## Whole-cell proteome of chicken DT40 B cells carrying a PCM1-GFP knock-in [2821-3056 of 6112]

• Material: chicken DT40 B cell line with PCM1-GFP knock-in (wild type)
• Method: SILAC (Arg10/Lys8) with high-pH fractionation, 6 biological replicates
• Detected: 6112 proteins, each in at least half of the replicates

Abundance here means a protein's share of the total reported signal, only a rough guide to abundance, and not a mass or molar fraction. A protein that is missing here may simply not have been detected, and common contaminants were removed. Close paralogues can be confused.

2821. Uncharacterized protein (ARVCF)	26 ppm
2822. Uncharacterized protein (DPP7)	25 ppm
2823. Caspase-2 (CASP2)	25 ppm
2824. Isoform of R4GJ83, Uncharacterized protein (ERGIC3)	25 ppm
2825. Uncharacterized protein (ITM2A)	25 ppm
2826. Uncharacterized protein (ATP6AP2)	25 ppm
2827. Uncharacterized protein (FUNDC2)	25 ppm
2828. Isoform of A0A1D5NXE7, Uncharacterized protein (FBXW11)	25 ppm
2829. Cleavage stimulation factor subunit 1 (CSTF1)	25 ppm
2830. Katanin p60 ATPase-containing subunit A1 (KATNA1)	25 ppm
2831. Casein kinase I isoform alpha (CSNK1A1)	25 ppm
2832. Transcription factor MafK (MAFK)	25 ppm
2833. Uncharacterized protein (PRKAR2A)	25 ppm
2834. Isoform of A0A1D5NZE4, PACSIN 3 (PACSIN3)	25 ppm
2835. Uncharacterized protein (PPT1)	25 ppm
2836. Uncharacterized protein (A0A1D5PXQ6)	25 ppm
2837. Uncharacterized protein (VPS72)	25 ppm
2838. Isoform of A0A1D5PIY6, Uncharacterized protein (KCNAB2)	25 ppm
2839. Vinculin (VCL)	25 ppm
2840. Kinesin-like protein (KIF20A)	25 ppm
2841. Uncharacterized protein (VPS39)	25 ppm
2842. Uncharacterized protein (GPATCH8)	25 ppm
2843. Histone deacetylase 3 (HDAC3)	25 ppm
2844. Uncharacterized protein (PPFIBP1)	25 ppm
2845. Uncharacterized protein (RLTPR)	25 ppm
2846. Holocytochrome c-type synthase (HCCS)	25 ppm
2847. Uncharacterized protein (PFKFB2)	25 ppm
2848. Uncharacterized protein (F1P0Z8)	25 ppm, detected in 3 of 6
2849. Uncharacterized protein (PDXDC1)	25 ppm
2850. Isoform of A0A1D5PAN9, Uncharacterized protein (NDC1)	25 ppm
2851. Myb/SANT-like DNA-binding domain-containing protein 2 (MSANTD2)	25 ppm
2852. Isoform of F1NYK6, Uncharacterized protein (CBR4)	25 ppm, detected in 5 of 6
2853. Isoform of A0A1D5PCQ6, Uncharacterized protein (M6PR)	25 ppm
2854. Uncharacterized protein (PRCP)	25 ppm
2855. Isoform of A0A1D5NXE5, Uncharacterized protein (PPP4R1)	25 ppm
2856. Malonyl-CoA-acyl carrier protein transacylase, mitochondrial (MCAT)	24 ppm
2857. Uncharacterized protein (A0A1L1RJV8)	24 ppm
2858. Armadillo repeat-containing protein 1 (ARMC1)	24 ppm
2859. Uncharacterized protein (C26H6ORF125)	24 ppm
2860. Protein argonaute-2 (AGO2)	24 ppm
2861. Isoform of A0A1D5NW25, Uncharacterized protein (VPS13D)	24 ppm
2862. Isoform of A0A1D5P6Y6, Uncharacterized protein (FARS2)	24 ppm
2863. Uncharacterized protein (DFFA)	24 ppm
2864. Retinoblastoma-associated protein (RB1)	24 ppm
2865. Uncharacterized protein (LOC107050660)	24 ppm
2866. Uncharacterized protein (E1BTX4)	24 ppm
2867. Importin subunit alpha-5 (KPNA1)	24 ppm
2868. Uncharacterized protein (F1P0V5)	24 ppm
2869. Uncharacterized protein (SLC25A11)	24 ppm
2870. Uncharacterized protein (HECTD3)	24 ppm
2871. Uncharacterized protein (ACSL4)	24 ppm
2872. Uncharacterized protein (PECR)	24 ppm
2873. Uncharacterized protein (CASP8)	24 ppm
2874. Uncharacterized protein (INTS12)	24 ppm
2875. Uncharacterized protein (LOC100858699)	24 ppm
2876. Isoform of A0A1D5PAT9, Uncharacterized protein (F1NL76)	24 ppm
2877. BLOC-1-related complex subunit 5 (BORCS5)	24 ppm
2878. Uncharacterized protein (SKA2)	24 ppm
2879. Protein Hikeshi (HIKESHI)	24 ppm
2880. Uncharacterized protein (TMEM106B)	24 ppm
2881. Uncharacterized protein (RTN4IP1)	24 ppm
2882. SPRY domain-containing protein 7 (SPRYD7)	24 ppm
2883. Isoform of A0A1D5PBP9, Uncharacterized protein (SNAPIN)	24 ppm
2884. Tropomyosin alpha-1 chain (TPM1)	24 ppm
2885. Mediator of RNA polymerase II transcription subunit 20 (MED20)	24 ppm
2886. CD84 (SLAMF8)	24 ppm
2887. Protein arginine N-methyltransferase 7 (PRMT7)	24 ppm
2888. DnaJ homolog subfamily B member 6 (DNAJB6)	24 ppm
2889. RNA polymerase common subunit RPB6 (RPB6)	24 ppm, detected in 5 of 6
2890. Uncharacterized protein (F1NS98)	24 ppm
2891. Isoform of A0A1L1RQ69, Uncharacterized protein (MRPL27)	24 ppm
2892. Uncharacterized protein (R4GFZ9)	24 ppm
2893. Uncharacterized protein (F1NQI9)	24 ppm
2894. Uncharacterized protein (HERC2)	24 ppm
2895. Uncharacterized protein (MRPL3)	24 ppm
2896. Protein BCCIP homolog (BCCIP)	24 ppm
2897. Uncharacterized protein (E1BQS4)	24 ppm
2898. Cofilin-2 (CFL2)	24 ppm
2899. Small acidic protein (SMAP)	24 ppm
2900. Uncharacterized protein (NEDD1)	24 ppm
2901. Isoform of E1BR29, Mitochondrial import inner membrane translocase subunit TIM23 (TIMM23)	24 ppm
2902. Uncharacterized protein (MSTO1)	24 ppm
2903. Uncharacterized protein (TWISTNB)	24 ppm
2904. Isoform of A0A1D5PIA6, Uncharacterized protein (TXNRD2)	24 ppm
2905. Uncharacterized protein (POM121)	24 ppm
2906. Uncharacterized protein (F1NHX3)	24 ppm
2907. Solute carrier family 2, facilitated glucose transporter member 3 (SLC2A3)	24 ppm
2908. Isoform of P30985, Transcription factor 12 (TCF12)	24 ppm
2909. CUGBP Elav-like family member 1 (CELF1)	24 ppm
2910. Integrator complex subunit 6 like (DDX26B)	24 ppm
2911. Uncharacterized protein (STAMBPL1)	24 ppm
2912. Enoyl-CoA hydratase domain containing 2 (ECHDC2)	23 ppm
2913. Uncharacterized protein (RRAGB)	23 ppm
2914. Uncharacterized protein (DAK)	23 ppm
2915. Guanosine-3',5'-bis(diphosphate) 3'-pyrophosphohydrolase MESH1 (LOC107054223)	23 ppm
2916. Uncharacterized protein (TSR1)	23 ppm
2917. Uncharacterized protein (A0A1D5P894)	23 ppm
2918. Uncharacterized protein (RDH12)	23 ppm
2919. Uncharacterized protein (LRRC8C)	23 ppm
2920. Uncharacterized protein (ATAD2)	23 ppm
2921. Uncharacterized protein (CHD2)	23 ppm
2922. Isoform of A0A1D5NYI8, Uncharacterized protein (PNPO)	23 ppm
2923. Uncharacterized protein (CHRAC1)	23 ppm
2924. Isoform of A0A1D5PCN9, Uridine kinase (LOC776992)	23 ppm
2925. Uncharacterized protein (CHTF18)	23 ppm
2926. N-alpha-acetyltransferase 35, NatC auxiliary subunit (NAA35)	23 ppm
2927. Uncharacterized protein (FAM136A)	23 ppm
2928. Uncharacterized protein (PPIL4)	23 ppm
2929. Uncharacterized protein (CAMK1)	23 ppm
2930. Isoform of E1BUJ8, Uncharacterized protein (CHCHD4)	23 ppm, detected in 5 of 6
2931. Septin-2 (SEPTIN2)	23 ppm
2932. Paxillin (PXN)	23 ppm
2933. Uncharacterized protein (AHSA2)	23 ppm
2934. Transthyretin (TTR)	23 ppm
2935. Uncharacterized protein (PSMG3)	23 ppm
2936. Uncharacterized protein (STRN)	23 ppm
2937. Uncharacterized protein (A0A1D5PDL2)	23 ppm
2938. Isoform of A0A1D5PHX9, Uncharacterized protein (COMMD1)	23 ppm
2939. Uncharacterized protein (XYLB)	23 ppm
2940. Uncharacterized protein (A0A1D5PBV2)	23 ppm
2941. DCN1-like protein 1 (DCUN1D1)	23 ppm
2942. Signal transducer and activator of transcription (STAT1)	23 ppm
2943. Uncharacterized protein (TP73)	23 ppm
2944. Isoform of A0A1D5PDE9, Uncharacterized protein (SLC35A4)	23 ppm
2945. Isoform of A0A1D5NUD6, E2F transcription factor 4 (E2F4)	23 ppm
2946. Uncharacterized protein (SLC12A7)	23 ppm
2947. Uncharacterized protein (SFSWAP)	23 ppm
2948. Uncharacterized protein (E1BR45)	23 ppm
2949. Uncharacterized protein (SIL1)	23 ppm
2950. Solute carrier family 2, facilitated glucose transporter member 1 (SLC2A1)	23 ppm
2951. Uncharacterized protein (A0A1D5P4I8)	23 ppm
2952. CCR4-NOT transcription complex subunit 7 (CNOT7)	23 ppm
2953. Uncharacterized protein (F1NHM8)	23 ppm
2954. B-cell antigen receptor complex-associated protein beta chain (CD79B)	23 ppm
2955. tRNA(His) guanylyltransferase (THG1L)	23 ppm
2956. UAP56-interacting factor (FYTTD1)	23 ppm
2957. Testis-expressed protein 10 homolog (TEX10)	23 ppm
2958. Cytosolic iron-sulfur assembly component 2A (FAM96A)	23 ppm
2959. Uncharacterized protein (CDK7)	23 ppm
2960. Uncharacterized protein (CDC16)	23 ppm
2961. Isoform of A0A1D5PRU2, Uncharacterized protein (PAXIP1)	22 ppm
2962. Isoform of A0A1D5PIY9, Uncharacterized protein (HSPBP1)	22 ppm
2963. Uncharacterized protein (HNRNPLL)	22 ppm
2964. Uncharacterized protein (MORF4L1)	22 ppm
2965. Isoform of F1NEH6, Uncharacterized protein (CENPC)	22 ppm
2966. Uncharacterized protein (NDUFAF1)	22 ppm
2967. Uncharacterized protein (HTT)	22 ppm
2968. Isoform of Q8UWF3, Mothers against decapentaplegic homolog (SMAD2)	22 ppm
2969. NADH dehydrogenase [ubiquinone] 1 alpha subcomplex subunit 12 (NDUFA12)	22 ppm
2970. Uncharacterized protein (MRPS17)	22 ppm
2971. Uncharacterized protein (CDKAL1)	22 ppm
2972. Hippocalcin-like protein 1 (HPCAL1)	22 ppm
2973. Uncharacterized protein (BCL7B)	22 ppm
2974. Uncharacterized protein (A0A1D5PH18)	22 ppm
2975. PARP4	22 ppm
2976. Isoform of F1P0J0, Uncharacterized protein (A0A1L1RYX3)	22 ppm
2977. Uncharacterized protein (TMED2)	22 ppm, detected in 5 of 6
2978. Isoform of A0A1L1RZ66, Uncharacterized protein (DIABLO)	22 ppm
2979. Protection of telomeres protein 1 (POT1)	22 ppm
2980. Isoform of Q8JIF5, GTPase Era, mitochondrial (ERAL1)	22 ppm, detected in 5 of 6
2981. Alpha-N-acetylgalactosaminidase (NAGA)	22 ppm
2982. Uncharacterized protein (TLE3)	22 ppm
2983. Uncharacterized protein (ZC3H6)	22 ppm
2984. Uncharacterized protein (TMEM209)	22 ppm
2985. Uncharacterized protein (A0A1D5PCY1)	22 ppm
2986. Uncharacterized protein (SYF2)	22 ppm
2987. Uncharacterized protein (F1NWE5)	22 ppm
2988. Uncharacterized protein (A0A1L1RZJ3)	22 ppm
2989. Uncharacterized protein (MAP7D1)	22 ppm
2990. Nucleoporin NUP42 (NUP42)	22 ppm
2991. Uncharacterized protein (CDK12)	22 ppm
2992. Isoform of E1BSX2, Calponin (ALG14)	22 ppm
2993. Uncharacterized protein (DHRS4)	22 ppm
2994. Uncharacterized protein (SUMF2)	22 ppm
2995. Uncharacterized protein (A0A1D5PKI5)	22 ppm
2996. Uncharacterized protein (ATOX1)	22 ppm
2997. Casein kinase II subunit alpha' (P21869)	22 ppm
2998. Pro-interleukin-16 (IL16)	22 ppm
2999. Uncharacterized protein (PTEN)	22 ppm
3000. Glutathione peroxidase (GPX3)	22 ppm
3001. Isoform of A0A1D5NUC4, Uncharacterized protein (MAP3K7)	22 ppm
3002. Uncharacterized protein (KIAA0391)	22 ppm
3003. DNA repair and recombination protein RAD54B (RAD54B)	22 ppm
3004. Isoform of A0A1D5PUR2, Uncharacterized protein (MTF2)	22 ppm
3005. Uncharacterized protein (TRMT61B)	22 ppm
3006. Uncharacterized protein (GPSM1)	22 ppm
3007. DNA-dependent protein kinase catalytic subunit (PRKDC)	21 ppm
3008. Uncharacterized protein (LOC107049907)	21 ppm
3009. Uncharacterized protein (F1NLT1)	21 ppm
3010. Uncharacterized protein (UBE2Q1)	21 ppm
3011. Uncharacterized protein (RSBN1L)	21 ppm
3012. Uncharacterized protein (BPHL)	21 ppm
3013. Uncharacterized protein (PPP4R3B)	21 ppm
3014. Transcription initiation factor IIE subunit beta (GTF2E2)	21 ppm
3015. Mitochondrial Rho GTPase 1 (RHOT1)	21 ppm
3016. Mesoderm induction early response protein 1 (MIER1)	21 ppm
3017. Uncharacterized protein (LRRC57)	21 ppm
3018. Isoform of A0A1D5NWP2, Uncharacterized protein (STIM1)	21 ppm
3019. Uncharacterized protein (GORAB)	21 ppm, detected in 4 of 6
3020. Uncharacterized protein (A0A1L1RKY0)	21 ppm
3021. Uncharacterized protein (WDR70)	21 ppm
3022. Dolichyl-diphosphooligosaccharide--protein glycosyltransferase subunit MAGT1 (MAGT1)	21 ppm
3023. Isoform of A0A1D5PY23, Uncharacterized protein (CUL5)	21 ppm
3024. Isoform of A0A1D5PCR2, Uncharacterized protein (SEC24B)	21 ppm
3025. Uncharacterized protein (SMC6)	21 ppm
3026. Uncharacterized protein (SF3B6)	21 ppm
3027. Uncharacterized protein (WDR11)	21 ppm
3028. Guanine nucleotide-binding protein subunit gamma (GNG5)	21 ppm, detected in 5 of 6
3029. Uncharacterized protein (MTIF2)	21 ppm
3030. Uncharacterized protein (HIVEP2)	21 ppm
3031. Isoform of A0A1D5P9C7, Uncharacterized protein (A0A1D5PLG8)	21 ppm, detected in 5 of 6
3032. Uncharacterized protein (ARMC8)	21 ppm
3033. GDP-mannose 4,6 dehydratase (GMDS)	21 ppm
3034. Uncharacterized protein (MRPS30)	21 ppm
3035. Isoform of F1NMQ2, Uncharacterized protein (GNE)	21 ppm
3036. Heat shock factor protein 3 (HSF3)	21 ppm
3037. Phosphatase and actin regulator 4 (PHACTR4)	21 ppm
3038. Ubiquitin-like modifier-activating enzyme ATG7 (ATG7)	21 ppm
3039. Uncharacterized protein (PANK4)	21 ppm
3040. PRKR-interacting protein 1 homolog (PRKRIP1)	21 ppm
3041. Focal adhesion kinase 1 (PTK2)	21 ppm
3042. Uncharacterized protein (ELMO2)	21 ppm
3043. Uncharacterized protein (SLMAP)	21 ppm
3044. Uncharacterized protein (TMEM126A)	21 ppm
3045. Myeloid differentiation primary response protein MyD88 (MYD88)	21 ppm
3046. Methylthioribulose-1-phosphate dehydratase (APIP)	21 ppm
3047. Uncharacterized protein (A0A1D5PDZ7)	21 ppm, detected in 5 of 6
3048. Isoform of F1NW82, Uncharacterized protein (RASAL2)	21 ppm
3049. Isoform of A0A1D5PRM9, Uncharacterized protein (A0A1D5PXG1)	21 ppm
3050. Phosphohippolin-like protein (FXYD6)	20 ppm
3051. Uncharacterized protein (CCNK)	20 ppm
3052. Uncharacterized protein (DHX33)	20 ppm
3053. Uncharacterized protein (KIN)	20 ppm
3054. Uncharacterized protein (ASAH1)	20 ppm
3055. Uncharacterized protein (PIK3R2)	20 ppm
3056. Uncharacterized protein (VPS33A)	20 ppm